Pold2, DNA polymerase delta subunit 2 in Mus musculus

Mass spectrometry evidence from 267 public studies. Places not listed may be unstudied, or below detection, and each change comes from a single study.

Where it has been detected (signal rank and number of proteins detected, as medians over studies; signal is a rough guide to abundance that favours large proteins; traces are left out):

retinal progenitor cells — rank 820 of 4700 (1 study)
blood progenitor cells — rank 1300 of 8300 (1 study)
spermatocytes — rank 1200 of 7000 (1 study)
E0771 cells — rank 1200 of 6000 (1 study)
bone marrow pro/pre-B cells — rank 1000 of 4200 (1 study)
pancreatic epithelial cells — rank 1300 of 5400 (1 study)
head — rank 1300 of 5800 (1 study)
cytotoxic T cells — rank 1500 of 6600 (5 studies, 1200 to 1900)
gastruloids — rank 1300 of 5000 (1 study)
preCFU-E bone marrow progenitors — rank 1300 of 4400 (1 study)
activated T cells — rank 920 of 2300 (1 study)
activated splenocytes — rank 1400 of 5000 (1 study)
AML cells — rank 1500 of 5600 (1 study)
Ba/F3 cells — rank 1400 of 4900 (3 studies, 1300 to 1600)
preMegE bone marrow progenitors — rank 1300 of 4200 (1 study)
activated B cells — rank 1800 of 7800 (2 studies)
T-cell blasts — rank 1400 of 4100 (1 study)
bone marrow inflammatory monocytes — rank 1700 of 6700 (1 study)
thymus — rank 1900 of 7800 (3 studies, 920 to 2000)
B cells — rank 1700 of 6000 (3 studies, 1500 to 3400)
neocortex — rank 1600 of 5100 (1 study)
CD8+ T cells — rank 1800 of 6600 (13 studies, middle half 1300 to 2300)
BMA3.1A7 cells — rank 1700 of 5500 (1 study)
pluripotent stem cells — rank 2000 of 7000 (1 study)
embryo — rank 1700 of 5400 (2 studies, 1500 to 2000)
lineage-negative bone marrow cells — rank 1500 of 4000 (1 study)
anterior presomitic mesoderm — rank 2100 of 7500 (1 study)
T cells — rank 1900 of 6100 (3 studies, 1400 to 2400)
leukemia stem cells — rank 1900 of 6100 (2 studies, 1800 to 1900)
spleen B cells — rank 1900 of 5900 (2 studies, 1600 to 2200)
kidney medullary cells — rank 1600 of 4200 (1 study)
bone marrow monocytes — rank 1600 of 4100 (1 study)
posterior presomitic mesoderm — rank 2100 of 7400 (1 study)
γδT17 cells — rank 2000 of 6100 (1 study)
somites — rank 2200 of 7500 (1 study)
CGR8 cells — rank 2000 of 6000 (1 study)
embryonic cerebral cortex — rank 2000 of 6200 (2 studies, 1900 to 2200)
colon — rank 2500 of 8800 (3 studies, 2300 to 5600)
bone marrow — rank 2300 of 7600 (2 studies, 1700 to 2900)
spermatogonia — rank 2100 of 5900 (2 studies, 1500 to 2600)
neuroblastoma tumor — rank 2400 of 8200 (2 studies, 2000 to 2900)
marginal zone B cells — rank 1900 of 4900 (1 study)
splenic marginal zone B cells — rank 1900 of 4900 (1 study)
CD4+ T cells — rank 2300 of 7100 (7 studies, 1300 to 4700)
embryo head — rank 2400 of 7400 (1 study)
lung adenocarcinoma cells — rank 2100 of 5500 (1 study)
immortalized macrophages — rank 2000 of 4900 (1 study)
mIMCD-3 cells — rank 2000 of 5100 (2 studies, 1900 to 2100)
ovary — rank 2400 of 6900 (2 studies, 1500 to 3300)
MutuDC cells — rank 2300 of 6400 (1 study)
spleen — rank 2400 of 6600 (11 studies, middle half 2000 to 3100)
lung tumor — rank 2100 of 5000 (2 studies, 940 to 3200)
embryonic stem cells — rank 2100 of 5000 (23 studies, middle half 1800 to 2500)
neural progenitor cells — rank 2000 of 4600 (2 studies, 1600 to 2400)
Th2 cells — rank 2500 of 7200 (2 studies, 2200 to 2800)
spleen T cells — rank 1700 of 3300 (1 study)
fetal liver HSPCs — rank 1800 of 3800 (1 study)
spinal cord macrophages — rank 2800 of 8400 (1 study)
neural stem cells — rank 1900 of 4000 (3 studies, 1200 to 2400)
RAW264.7 cells — rank 2300 of 5300 (3 studies, 2200 to 2500)
immortalized bone marrow-derived macrophages — rank 2300 of 5400 (2 studies, 2100 to 2400)
lymph node T cells — rank 2600 of 7000 (1 study)
jejunum — rank 2600 of 6700 (2 studies, 2500 to 2700)
KPK cells — rank 1900 of 3700 (1 study)
muscle satellite cells — rank 1700 of 2700 (1 study)
Pfa1 cells — rank 2100 of 4100 (1 study)
natural killer cells — rank 2200 of 4600 (2 studies, 1800 to 2500)
MH22a cells — rank 2600 of 6300 (1 study)
IMG microglial cells — rank 2900 of 7700 (2 studies, 2400 to 3300)
spinal cord neural stem cells — rank 2400 of 5400 (1 study)
MII oocytes — rank 2400 of 5200 (2 studies, 2000 to 2800)
intestinal organoids — rank 2400 of 5300 (2 studies, 2200 to 2600)
late 1-cell embryo — rank 2400 of 5200 (2 studies, 2200 to 2700)
blastocyst — rank 2200 of 4400 (3 studies, 2100 to 2300)
full-grown oocytes — rank 1900 of 3400 (1 study)
pre-B cells — rank 1800 of 3000 (2 studies, 1700 to 2000)
Hoxb8 progenitor cells — rank 2300 of 4800 (1 study)
activated CD4+ T cells — rank 2300 of 4600 (2 studies, 2300 to 2400)
round spermatids — rank 2700 of 6100 (2 studies, 2100 to 3200)
oocytes — rank 2100 of 3700 (3 studies, 2100 to 2300)
small cell lung cancer cells — rank 2600 of 5700 (1 study)
J774A.1 cells — rank 2700 of 5900 (1 study)
BV-2 cells — rank 2800 of 6200 (3 studies, 2000 to 3200)
pancreatic cancer organoids — rank 2500 of 5100 (1 study)
hematopoietic progenitor cells — rank 2900 of 6600 (1 study)
GT1-7 cells — rank 2200 of 3700 (1 study)
mammary xenograft tumor (Homo sapiens with Mus musculus) — rank 3300 of 8100 (1 study)
Hepa 1-6 cells — rank 2900 of 6100 (2 studies, 2400 to 3400)
KP-1 cells — rank 2200 of 3600 (1 study)
ileum — rank 2900 of 6100 (1 study)
Hoxb8-derived macrophages — rank 2700 of 5100 (2 studies, 2000 to 3400)
small intestine — rank 3000 of 6000 (2 studies, 2700 to 3200)
retina — rank 2800 of 5400 (6 studies, 960 to 3200)
B16-F10 cells — rank 3300 of 7400 (1 study)
MEF cells — rank 2800 of 5100 (1 study)
testis — rank 3400 of 7200 (5 studies, 1600 to 5900)
cardiac outflow tract — rank 3100 of 6200 (1 study)
preosteoclasts — rank 3000 of 5600 (1 study)
iKras PDAC cells — rank 2900 of 5100 (1 study)
neural retina — rank 3200 of 6200 (2 studies, 3000 to 3400)
glomeruli — rank 4000 of 9700 (1 study)
microglia — rank 3400 of 7000 (5 studies, 1100 to 4100)
MIN6 cells — rank 3700 of 8300 (1 study)
naive CD8+ T cells — rank 2800 of 4700 (2 studies, 2700 to 2900)
late 2-cell embryo — rank 3000 of 5200 (2 studies, 2700 to 3200)
proximal colon — rank 3200 of 5900 (1 study)
distal colon — rank 3300 of 6000 (1 study)
NIH-3T3 cells — rank 3000 of 4900 (3 studies, 1900 to 4600)
embryonic fibroblasts — rank 3500 of 6500 (15 studies, middle half 2700 to 3900)
Neuro-2a cells — rank 3700 of 7200 (2 studies, 2900 to 4500)
fibroblasts — rank 3500 of 6400 (2 studies, 2500 to 4500)
LLC cells — rank 3200 of 5500 (1 study)
peritoneal macrophages — rank 3600 of 6800 (1 study)
Th17 cells — rank 3000 of 4600 (2 studies, 1800 to 4200)
pancreatic cancer cells — rank 3800 of 7100 (1 study)
LM3 cells — rank 3400 of 5800 (1 study)
bone marrow neutrophils — rank 3000 of 4200 (1 study)
large intestine — rank 3900 of 7300 (1 study)
N9 microglia — rank 3600 of 6300 (1 study)
muscle stem cells — rank 3500 of 5900 (2 studies, 3400 to 3600)
brain endothelial cells — rank 3400 of 5500 (1 study)
C2C12 cells — rank 3600 of 6100 (2 studies, 3000 to 4200)
NSC-34 cells — rank 3700 of 6300 (1 study)
bone marrow-derived macrophages — rank 3700 of 6300 (5 studies, 2100 to 4000)
intestinal epithelial cells — rank 4000 of 7300 (1 study)
splenic red pulp macrophages — rank 3800 of 6400 (1 study)
small intestine epithelium — rank 3300 of 4900 (1 study)
hepatoma cells — rank 4500 of 8600 (1 study)
spinal cord stem cell cultures — rank 3400 of 4900 (1 study)
primary myoblasts — rank 3800 of 6000 (1 study)
blood myeloid cells — rank 3900 of 6000 (1 study)
gonadal white adipocytes — rank 4400 of 7600 (1 study)
ML-1 cells — rank 4200 of 7000 (1 study)
colon epithelial cells — rank 4200 of 6800 (3 studies, 3100 to 4500)
lung — rank 4700 of 8400 (3 studies, 3500 to 6300)
B16 cells — rank 3900 of 5600 (1 study)
liver — rank 4900 of 8600 (7 studies, 1100 to 7000)
podocytes — rank 4700 of 7400 (1 study)
liver sinusoidal endothelial cells — rank 4400 of 6500 (1 study)
kidney — rank 5000 of 8100 (4 studies, 1900 to 7300)
intestine — rank 5100 of 8000 (1 study)
primary neurons — rank 5800 of 9200 (1 study)
brain — rank 5700 of 8800 (2 studies, 4100 to 7300)

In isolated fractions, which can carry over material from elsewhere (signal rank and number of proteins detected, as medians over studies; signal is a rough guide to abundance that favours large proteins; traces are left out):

T-cell blasts, exosomes — rank 370 of 3100 (1 study)
RAW264.7 cells, phagosomes — rank 500 of 2800 (1 study)
T-cell blasts, T-cell immunological synaptosomes — rank 640 of 3300 (1 study)
embryonic stem cells, chromatin — rank 1100 of 5700 (2 studies, 730 to 1500)
bone marrow, cytoplasm — rank 1300 of 7300 (1 study)
early differentiated embryonic stem cells, chromatin — rank 960 of 4200 (1 study)
epiblast stem cells, chromatin — rank 940 of 4000 (1 study)

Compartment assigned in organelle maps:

cytoplasm (UniProt gives nucleus) — liver

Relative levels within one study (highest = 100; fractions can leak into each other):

thymus 100, spleen 49
blastocyst 100, late 1-cell embryo 66, MII oocytes 60, late 2-cell embryo 45, down to 4-cell embryo 32
BV-2 cells 100, microglia 85, cultured microglia 12
cerebellum 100, cerebral cortex 41
bone marrow 100, spleen 84, small intestine 55, large intestine 34, down to kidney 13

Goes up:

CD8+ T cells from wild-type mice | CD3/CD28 stimulation for 48 h vs not stimulated, Foxk1 knockout | 2.2-fold (n=4)
mouse embryonic fibroblasts and early iPSC colonies during reprogramming with Yamanaka factors | day 3 vs day 0 of reprogramming, wild-type | 1.6-fold (n=3)
mouse embryonic stem cells (E14TG2a) differentiated towards epiblast-like cells | 72 h of epiblast-like cell induction vs untreated | 1.5-fold (n=4)
mouse E14 embryonic stem cells cultured without feeders | hypoxia (2% O2, 7 days) vs normoxia (20% O2) | 1.7-fold (n=2)
kidney of adult male C57BL/6 mice | sepsis-associated acute kidney injury vs sepsis without kidney injury, both 24 h after LPS | 2.1-fold (n=6)
liver of male C57BL/6 mice | CCl4 vs olive oil control | 1.6-fold (n=3)
naive CD4+ T cells purified from spleens of mice | 24 h activation with anti-CD3/CD28 vs resting, young mice | 2.6-fold (n=3)
flow-sorted splenic CD4+ T cells from Plasmodium chabaudi-infected mice at day 6 of infection | activated (CD11a-positive) vs control (CD11a-negative) CD4+ T cells, in wild-type mice | 1.6-fold (n=3)

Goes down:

single pre-implantation mouse embryos | mTOR inhibitor (5 days) vs normal E4.5 | 1.5-fold (n=4)
cytoplasmic fraction of bone marrow cells from INR leukemic mice co-cultured with bone marrow endothelial cells | Compound 27 Elovl1 inhibitor (5 days) vs vehicle | 1.7-fold (n=3)
membrane fraction of bone marrow cells from INR leukemic mice co-cultured with bone marrow endothelial cells | Compound 27 Elovl1 inhibitor (7 days) vs vehicle | 1.8-fold (n=3)
cultured Kras-driven mouse cancer cells (PMXS vector control line) | 24 h starvation vs untreated | 1.4-fold (n=3)
cultured mouse cells with mutant ZNG1 vs cultured mouse cells with wild-type ZNG1 | ZNG1 mutant vs wild type, both with Beng50 | 1.7-fold (n=4)
mouse embryonic fibroblasts and early iPSC colonies during reprogramming with Yamanaka factors | CYLD-deficient vs wild-type, day 3 of reprogramming | 1.9-fold (n=3)
mouse EPP2 pancreatic cancer cells with doxycycline-induced Cas9 | Ctu1 knockout vs control, both with 50 nM rapamycin | 1.5-fold (n=5)
mouse EPP2 pancreatic cancer cells with doxycycline-induced Cas9 | Elp3 knockout vs control, both with 50 nM rapamycin | 1.7-fold (n=5)
mouse EPP2 pancreatic cancer cells with doxycycline-induced Cas9 | 50 nM rapamycin (40 h) vs DMSO in Ctu1 knockout cells | 1.6-fold (n=5)
mouse EPP2 pancreatic cancer cells with doxycycline-induced Cas9 | 50 nM rapamycin (40 h) vs DMSO in Elp3 knockout cells | 1.6-fold (n=5)
mouse Hepa1-6 hepatoma cells | 6-AN/Cys@ZIF-8 (24 h) vs untreated | 2.3-fold (n=4)
neutrophils differentiated from mouse Hoxb8 cells for 4 days vs mouse Hoxb8 cell-derived progenitors, before differentiation | day 4 neutrophils vs day 0 progenitors, control cells | 2.3-fold (n=3)
immortalized bone-marrow-derived macrophages from mice | transfected Kdo2-lipid A (1 ng/mL, 24 h) vs untreated | 1.8-fold (n=3)
immortalized bone-marrow-derived macrophages from mice | Pam3CSK4 priming then transfected Kdo2-lipid A vs untreated | 1.7-fold (n=3)
immortalized bone-marrow-derived macrophages from mice | Pam3CSK4 priming then transfected lipid IVa vs untreated | 1.8-fold (n=3)
mini-gut organoids grown from mouse Lgr5+ intestinal stem cells in Matrigel | differentiated enterocyte-like state (Wnt inhibition with IWP-2) vs crypt-like state (Wnt stimulation with CHIR99021) | 2.8-fold (n=3)
mini-gut organoids grown in Matrigel from mouse Lgr5+ intestinal stem cells | differentiated (Wnt inhibition, IWP-2) vs crypt-like (Wnt stimulation, CHIR99021) | 3.1-fold (n=3)
kidney of C57BL/6J mice | 4 weeks vs 1 week of age | 2.8-fold (n=10)
Slc33a1 knockout KPK mouse lung cancer cells | Slc33a1 knockout with empty vector vs Slc33a1 cDNA add-back | 1.4-fold (n=3)
whole lenses of postnatal day 1 C57BL/6J mice vs whole lenses of embryonic day 15.5 C57BL/6J mice | postnatal day 1 vs embryonic day 15.5, wild type | 1.5-fold (n=3)
liver of male C57BL/6 mice | NPLC0393 vs no NPLC0393, both with CCl4 | 1.4-fold (n=3)
liver of C57BL/6J mice | 4 weeks vs 1 week of age | 2.4-fold (n=10)
mouse macrophages in culture | Neisseria OMVs (50 µg/mL, 24 h) vs PBS | 2.1-fold (n=3)
cultured primary mouse mast cells | IL-4 vs untreated | 2.1-fold (n=4)
cultured primary mouse mast cells | IgE and IL-4 vs untreated | 3.3-fold (n=4)
mouse embryonic fibroblast (MEF) cells | osmotic stress (sucrose 450 mosm/L, 24 h) vs control medium, both mock transfected | 2-fold (n=5)
mouse embryonic fibroblast (MEF) cells | osmotic stress (sucrose 450 mosm/L, 24 h) vs control medium, both Bpgm knockdown | 3.4-fold (n=5)
oocyte-like cells (mini-oocytes) induced in culture from mouse embryonic stem cells vs fully grown oocytes collected from ovaries of mice | 4F mini-oocytes (day 21) vs in vivo fully grown oocytes | 1.5-fold (n=3)
MutuDC dendritic cell line from mouse | bafilomycin A1 vs mock | 1.5-fold (n=3)
mouse NIH-3T3 fibroblasts | valinomycin vs vehicle | 2.6-fold (n=3)
pancreatic islets of female mice | beta-cell Vps41 knockout vs floxed control | 1.7-fold (n=3)
phagosomes isolated from RAW264.7 mouse macrophages | IFN-γ activation vs resting | 4.1-fold (n=3)
right ventricle of mice | Pkp2 conditional knockout vs control | 1.4-fold (n=5)
testis of six-week-old male C57 mice | NHWD870 (4 mg/kg, 3 weeks) vs untreated | 1.3-fold (n=3)

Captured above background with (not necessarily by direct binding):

affinity pull-downs from cultured mouse cells | wild-type bait pull-down vs control pull-down | 3.4-fold (n=3)
anti-TET1 ChIP-MS pull-downs from mouse embryonic stem cells grown in serum plus LIF | TET1 pull-down from wild-type cells vs Tet1 knockout cells | quantified only in wild type (n=3)

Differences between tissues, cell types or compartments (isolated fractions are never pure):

mouse neural stem cells | nucleus vs cytosol | 2-fold lower (n=4)
Mus musculus T-cell blasts | TIS vs parental cell lysate | 4.1-fold higher (n=3)
Mus musculus T-cell blasts | exosomes vs parental cell lysate | 11-fold higher (n=3)
Mus musculus T-cell blasts | TIS vs parental cell lysate | 18-fold higher (n=3)
Mus musculus T-cell blasts | exosomes vs parental cell lysate | 3.2-fold higher (n=3)
Mus musculus | thymus vs spleen | 1.8-fold higher (n=3)